# Irf7 Interferon regulatory factor 7, Mus musculus

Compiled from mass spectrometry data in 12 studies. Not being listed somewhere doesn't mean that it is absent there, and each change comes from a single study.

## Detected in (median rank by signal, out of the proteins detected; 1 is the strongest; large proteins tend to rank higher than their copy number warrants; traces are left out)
• ML-1 cells [rank 2700 of 7000 (1 study)]
• splenic red pulp macrophages [rank 3700 of 6400 (1 study)]
• CD8+ T cells [rank 4700 of 6700 (1 study)]

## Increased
• LPS + IL-4 stimulation vs naive — primary B cells from mouse lymph nodes, activated in culture — 12× (n=3)
• LPS and IL-4 (24 h) vs naive — CD19+ B cells sorted from lymph nodes of adult C57BL/6 mice — 43× (n=3)
• Compound 27 Elovl1 inhibitor (5 days) vs vehicle — cytoplasmic fraction of bone marrow cells from INR leukemic mice co-cultured with bone marrow endothelial cells — 2.5× (n=3)
• DSS colitis day 10 vs healthy — decellularized extracellular matrix of colon from mice — 4.4× (n=5)
• DSS colitis day 80 vs healthy — decellularized extracellular matrix of colon from mice — 110× (n=5)
• LPS (24 h) vs untreated, in wild type cells — immortalized adult-derived mouse microglial (IMG) cells — quantified only in WT LPS (n=3)
• LPS (6 h) vs untreated — immortalised bone marrow-derived macrophages (iBMDM) from mice, control sgRNA — 5× (n=4)
• LPS (12 h) vs untreated — immortalised bone marrow-derived macrophages (iBMDM) from mice, control sgRNA — 3.6× (n=4)
• Slc6a6 (TauT) knockout vs wild type — Lin-negative leukemia stem cells sorted from spleens of leukemic mice — 4.4× (n=5)

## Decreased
• CD3/CD28 activation for 24 h vs non-stimulated, empty vector — primary CD4+ T cells from mice transduced with an empty vector — 2.5× (n=4)
• CCDC134 knockout vs control sgRen — Hoxb8-immortalized myeloid progenitors from C57BL/6 mice differentiated into macrophages in culture — 2.1× (n=4)

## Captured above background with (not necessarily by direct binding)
• RACK2 pull-down vs beads without RACK2, both with 10 uM KIKIC peptide — pull-downs with avidin beads from mouse liver lysate — 3.2× (n=2)